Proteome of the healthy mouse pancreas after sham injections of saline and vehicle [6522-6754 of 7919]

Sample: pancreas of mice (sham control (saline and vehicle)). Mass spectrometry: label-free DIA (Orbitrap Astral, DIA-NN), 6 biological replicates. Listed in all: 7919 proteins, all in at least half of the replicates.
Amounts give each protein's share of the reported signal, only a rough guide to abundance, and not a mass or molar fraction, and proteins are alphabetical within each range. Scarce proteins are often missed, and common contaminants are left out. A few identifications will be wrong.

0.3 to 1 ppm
• 2200002D01Rik (RIKEN cDNA 2200002D01 gene)
• Abhd17b (Alpha/beta hydrolase domain-containing protein 17B)
• Abhd2 (Monoacylglycerol lipase ABHD2)
• Abhd3 (Phospholipase ABHD3)
• Abi3bp (ABI family member 3 binding protein)
• Acsm3 (Acyl-coenzyme A synthetase ACSM3, mitochondrial)
• Adam17 (Disintegrin and metalloproteinase domain-containing protein 17)
• Adarb1 (Double-stranded RNA-specific editase 1)
• Adgre5 (Adhesion G protein-coupled receptor E5)
• Airim (AFG2-interacting ribosome maturation factor)
• Ankrd49 (Ankyrin repeat domain-containing protein 49)
• Apobec3 (DNA dC->dU-editing enzyme APOBEC-3)
• Apoc4 (Apolipoprotein C-IV)
• Apon (Apolipoprotein N)
• Arid2 (AT-rich interactive domain-containing protein 2)
• Atg4c (Cysteine protease ATG4C)
• Atp11a (Phospholipid-transporting ATPase IH)
• B3gat3 (Galactosylgalactosylxylosylprotein 3-beta-glucuronosyltransferase 3)
• B3GNT2 (N-acetyllactosaminide beta-1,3-N-acetylglucosaminyltransferase 2)
• B4galt7 (Beta-1,4-galactosyltransferase 7)
• Bach1 (Transcription regulator protein BACH1)
• Bag4 (BAG family molecular chaperone regulator 4)
• Baz1a (Bromodomain adjacent to zinc finger domain protein 1A)
• Bmpr2 (Bone morphogenetic protein receptor type-2)
• Bnip2 (BCL2/adenovirus E1B 19 kDa protein-interacting protein 2)
• Bnip3 (BCL2/adenovirus E1B 19 kDa protein-interacting protein 3)
• Bud13 (BUD13 homolog)
• Cadm3 (Cell adhesion molecule 3)
• Camsap2 (Calmodulin-regulated spectrin-associated protein 2)
• Cblb (E3 ubiquitin-protein ligase CBL-B)
• Ccnl1 (Cyclin-L1)
• Cda (Cytidine deaminase)
• Cebpzos (Protein CEBPZOS)
• Cep85 (Centrosomal protein of 85 kDa)
• Cetn3 (Centrin-3)
• Chd1l (Chromodomain-helicase-DNA-binding protein 1-like)
• Chl1 (Neural cell adhesion molecule L1-like protein)
• Churc1 (Protein Churchill)
• Clasrp (CLK4-associating serine/arginine rich protein)
• Clcn4 (H(+)/Cl(-) exchange transporter 4)
• Cnksr1 (Connector enhancer of kinase suppressor of Ras 1)
• Cnnm2 (Metal transporter CNNM2)
• Coq10a (Coenzyme Q-binding protein COQ10 homolog B, mitochondrial)
• Cpne8 (Copine-8)
• Crtap (Cartilage-associated protein)
• Crtc3 (CREB-regulated transcription coactivator 3)
• Csnk1g3 (Casein kinase I isoform gamma-3)
• Cwf19l2 (CWF19-like protein 2)
• Dapk3 (Death-associated protein kinase 3)
• Dcun1d3 (DCN1-like protein 3)
• Decr2 (Peroxisomal 2,4-dienoyl-CoA reductase [(3E)-enoyl-CoA-producing])
• Dhx33 (ATP-dependent RNA helicase DHX33)
• Dip2a (Disco-interacting protein 2 homolog A)
• Dmtn (Dematin)
• Dock11 (Dedicator of cytokinesis protein 11)
• Dpysl5 (Dihydropyrimidinase-related protein 5)
• Dtx2 (Probable E3 ubiquitin-protein ligase DTX2)
• Dusp28 (Dual specificity phosphatase 28)
• Efcab14 (EF-hand calcium-binding domain-containing protein 14)
• Egln1 (Egl nine homolog 1)
• Ell (RNA polymerase II elongation factor ELL)
• Enpp2 (Autotaxin)
• Evl (Ena/VASP-like protein)
• Fam185a (Protein FAM185A)
• Fastkd5 (FAST kinase domain-containing protein 5, mitochondrial)
• Fbn2 (Fibrillin-2)
• Fbxo42 (F-box only protein 42)
• Fdx2 (Ferredoxin-2, mitochondrial)
• Fgf1 (Fibroblast growth factor 1)
• Fiz1 (Flt3-interacting zinc finger protein 1)
• Fkbp7 (Peptidyl-prolyl cis-trans isomerase FKBP7)
• Fmnl3 (Formin-like protein 3)
• Foxp4 (Forkhead box protein P4)
• Fstl1 (Follistatin-related protein 1)
• Fxyd6 (FXYD domain-containing ion transport regulator 6)
• Gan (Gigaxonin)
• Gm12250 (Interferon-gamma-inducible GTPase 10)
• Gng11 (Guanine nucleotide-binding protein G(I)/G(S)/G(O) subunit gamma-11)
• Gnptab (N-acetylglucosamine-1-phosphotransferase subunits alpha/beta)
• Gpc6 (Glypican-6)
• Grpel2 (GrpE protein homolog 2, mitochondrial)
• Gtf2h2 (General transcription factor IIH subunit 2)
• Hapln4 (Hyaluronan and proteoglycan link protein 4)
• Hdac5 (Histone deacetylase 5)
• Heatr5a (HEAT repeat-containing protein 5A)
• Hltf (Helicase-like transcription factor)
• Hnf1a (Hepatocyte nuclear factor 1-alpha)
• Homer3 (Homer protein homolog 3)
• Ift81 (Intraflagellar transport protein 81 homolog)
• Impa2 (Inositol monophosphatase 2)
• Ireb2 (Iron-responsive element-binding protein 2)
• Isca2 (Iron-sulfur cluster assembly 2 homolog, mitochondrial)
• Itpkb (Kinase)
• Kank1 (KN motif and ankyrin repeat domains 1)
• Lrch1 (Leucine-rich repeat and calponin homology domain-containing protein 1)
• Lyst (Lysosomal-trafficking regulator)
• Lztr1 (Leucine-zipper-like transcriptional regulator 1)
• Map1a (Microtubule-associated protein 1A)
• Mast4 (Microtubule-associated serine/threonine-protein kinase 4)
• Mbd1 (Methyl-CpG-binding domain protein 1)
• Mcmbp (Mini-chromosome maintenance complex-binding protein)
• Mecom (Histone-lysine N-methyltransferase MECOM)
• Meis1 (Homeobox protein Meis1)
• Mettl27 (Methyltransferase like 27)
• Mettl3 (N(6)-adenosine-methyltransferase catalytic subunit METTL3)
• Mgat4b (Alpha-1,3-mannosyl-glycoprotein 4-beta-N-acetylglucosaminyltransferase B)
• Mid2 (Probable E3 ubiquitin-protein ligase MID2)
• Mief1 (Mitochondrial dynamics protein MID51)
• Mpp2 (MAGUK p55 subfamily member 2)
• Mrpl2 (Large ribosomal subunit protein uL2m)
• Msrb1 (Methionine-R-sulfoxide reductase B1)
• Mtg2 (Mitochondrial ribosome-associated GTPase 2)
• Mtmr12 (Myotubularin-related protein 12)
• Mtmr3 (Phosphatidylinositol-3,5-bisphosphate 3-phosphatase MTMR3)
• Mtmr7 (Phosphatidylinositol-3-phosphate phosphatase MTMR7)
• Mtrr (Methionine synthase reductase)
• Mxra7 (Matrix-remodeling-associated protein 7)
• Mxra8 (Matrix remodeling-associated protein 8)
• Myzap (Myocardial zonula adherens protein)
• Naa38 (N-alpha-acetyltransferase 38, NatC auxiliary subunit)
• Nav1 (Neuron navigator 1)
• Nbr1 (Next to BRCA1 gene 1 protein)
• Nckap1l (Nck-associated protein 1-like)
• Nefm (Neurofilament medium polypeptide)
• Neo1 (Neogenin)
• Nme4 (Nucleoside diphosphate kinase, mitochondrial)
• Nmnat1 (Nicotinamide/nicotinic acid mononucleotide adenylyltransferase 1)
• Nom1 (Nucleolar MIF4G domain-containing protein 1)
• Npc1l1 (NPC1-like intracellular cholesterol transporter 1)
• Nthl1 (Endonuclease III-like protein 1)
• Pacc1 (Proton-activated chloride channel)
• Palm (Paralemmin-1)
• Papln (Papilin)
• Pbxip1 (Pre-B-cell leukemia transcription factor-interacting protein 1)
• Pdgfrb (Platelet-derived growth factor receptor beta)
• Pdp1 ([Pyruvate dehydrogenase [acetyl-transferring]]-phosphatase 1, mitochondrial)
• Pdx1 (Pancreas/duodenum homeobox protein 1)
• Pex1 (Peroxisomal ATPase PEX1)
• Pex3 (Peroxisomal biogenesis factor 3)
• Phf14 (PHD finger protein 14)
• Phlda3 (Pleckstrin homology-like domain family A member 3)
• Pik3cb (Phosphatidylinositol 4,5-bisphosphate 3-kinase catalytic subunit beta isoform)
• Pja1 (E3 ubiquitin-protein ligase Praja-1)
• Plekha6 (Pleckstrin homology domain-containing family A member 6)
• Plgrkt (Plasminogen receptor (KT))
• Plpp6 (Polyisoprenoid diphosphate/phosphate phosphohydrolase PLPP6)
• Pnpla2 (Patatin-like phospholipase domain-containing protein 2)
• Pold2 (DNA polymerase delta subunit 2)
• Polr1f (DNA-directed RNA polymerase I subunit RPA43)
• Polr3b (DNA-directed RNA polymerase III subunit RPC2)
• Polr3c (DNA-directed RNA polymerase III subunit RPC3)
• Ppp1r13b (Apoptosis-stimulating of p53 protein 1)
• Prmt7 (Protein arginine N-methyltransferase 7)
• Prr12 (Proline-rich protein 12)
• Psmg4 (Proteasome assembly chaperone 4)
• Ptprg (Receptor-type tyrosine-protein phosphatase gamma)
• Q8R092 (Protein C1orf43 homolog)
• R3hdm4 (R3H domain-containing protein 4)
• Rab28 (Ras-related protein Rab-28)
• Rab31 (Ras-related protein Rab-31)
• Rabep1 (Rab GTPase-binding effector protein 1)
• Rabl2 (Rab-like protein 2A)
• Rad9a (Cell cycle checkpoint control protein RAD9A)
• Rarres2 (Retinoic acid receptor responder protein 2)
• Rasef (Ras and EF-hand domain-containing protein homolog)
• Rassf2 (Ras association domain-containing protein 2)
• Rbm12b2 (RNA-binding protein 12B-B)
• Rbm45 (RNA-binding protein 45)
• Reep4 (Receptor expression-enhancing protein 4)
• Rgl3 (Ral guanine nucleotide dissociation stimulator-like 3)
• Ric1 (Guanine nucleotide exchange factor subunit RIC1)
• Rnaseh1 (Ribonuclease H1)
• Rnaseh2c (Ribonuclease H2 subunit C)
• Rnf121 (E3 ubiquitin ligase Rnf121)
• Rpa3 (Replication protein A 14 kDa subunit)
• Rpain (RPA-interacting protein)
• Rprd1a (Regulation of nuclear pre-mRNA domain-containing protein 1A)
• Rsrc2 (Arginine/serine-rich coiled-coil protein 2)
• Saa3 (Serum amyloid A-3 protein)
• Scg3 (Secretogranin-3)
• Scgb2b7 (ABPBG7)
• Scml4 (Sex comb on midleg-like protein 4)
• Sema4b (Semaphorin-4B)
• Setd2 (Histone-lysine N-methyltransferase SETD2)
• Sirt3 (NAD-dependent protein deacetylase sirtuin-3)
• Slc25a29 (Mitochondrial basic amino acids transporter)
• Slc2a2 (Solute carrier family 2, facilitated glucose transporter member 2)
• Slc30a8 (Proton-coupled zinc antiporter SLC30A8)
• Slc38a7 (Sodium-coupled neutral amino acid transporter 7)
• Slc39a8 (Metal cation symporter ZIP8)
• Slc43a3 (Equilibrative nucleobase transporter 1)
• Slc44a4 (Choline transporter-like protein 4)
• Slc9a7 (Sodium/hydrogen exchanger 7)
• Smarcc1 (SWI/SNF complex subunit SMARCC1)
• Smg9 (Nonsense-mediated mRNA decay factor SMG9)
• Smoc2 (SPARC-related modular calcium-binding protein 2)
• Smyd3 (Histone-lysine N-methyltransferase SMYD3)
• Sphk1 (Sphingosine kinase 1)
• Srbd1 (S1 RNA-binding domain-containing protein 1)
• Sumf2 (Inactive C-alpha-formylglycine-generating enzyme 2)
• Taf6 (Transcription initiation factor TFIID subunit 6)
• Tasp1 (Threonine aspartase 1)
• Tbl1xr1 (F-box-like/WD repeat-containing protein TBL1XR1)
• Tbp (TATA-box-binding protein)
• Tceal9 (Transcription elongation factor A protein-like 9)
• Ten1 (CST complex subunit TEN1)
• Terf2ip (Telomeric repeat-binding factor 2-interacting protein 1)
• Tfcp2 (Alpha-globin transcription factor CP2)
• Th (Tyrosine 3-monooxygenase)
• Thap11 (THAP domain-containing protein 11)
• Tjap1 (Tight junction-associated protein 1)
• Tmem131l (Transmembrane protein 131-like)
• Tmem259 (Membralin)
• Tmem260 (Protein O-mannosyl-transferase TMEM260)
• Traf3ip2 (E3 ubiquitin ligase TRAF3IP2)
• Trim12c (Tripartite motif-containing 12C)
• Trim44 (Tripartite motif-containing protein 44)
• Trip6 (Thyroid receptor-interacting protein 6)
• Trpc4ap (Short transient receptor potential channel 4-associated protein)
• Tspan6 (Tetraspanin-6)
• Ube2e1 (Ubiquitin-conjugating enzyme E2 E1)
• Ubiad1 (UbiA prenyltransferase domain-containing protein 1)
• Usp3 (Ubiquitin carboxyl-terminal hydrolase 3)
• Wac (WW domain-containing adapter protein with coiled-coil)
• Yju2 (Splicing factor YJU2)
• Ypel5 (Protein yippee-like 5)
• Zfp36l1 (mRNA decay activator protein ZFP36L1)
• Zfp384 (Zinc finger protein 384)
• Zfyve16 (Zinc finger FYVE domain-containing protein 16)
• Zhx2 (Zinc fingers and homeoboxes protein 2)
• Zmynd11 (Zinc finger MYND domain-containing protein 11)
• Zmynd8 (Zinc finger, MYND-type containing 8)
• Znf503 (Zinc finger protein 503)